Homo sapiens KHDC1L (KHDC1-like protein)

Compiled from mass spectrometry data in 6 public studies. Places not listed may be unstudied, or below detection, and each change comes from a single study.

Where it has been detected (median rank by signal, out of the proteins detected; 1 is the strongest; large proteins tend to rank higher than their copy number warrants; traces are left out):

blastocyst | no. 130 of 5800 (1 study)
trophectoderm-like cells | no. 280 of 8600 (1 study)
naive pluripotent stem cells | no. 710 of 4300 (1 study)
BeWo b30 cells | no. 2700 of 4000 (1 study)
A2780 cells | no. 5100 of 7300 (1 study)

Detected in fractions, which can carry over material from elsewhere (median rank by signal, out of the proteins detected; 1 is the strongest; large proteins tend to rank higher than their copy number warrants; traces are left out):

naive pluripotent stem cells, chromatin | no. 970 of 5600 (1 study)

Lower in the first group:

2% DMSO vs N2B27 medium without DMSO — human naive pluripotent stem cells differentiated in 2D culture toward trophectoderm — 2.1-fold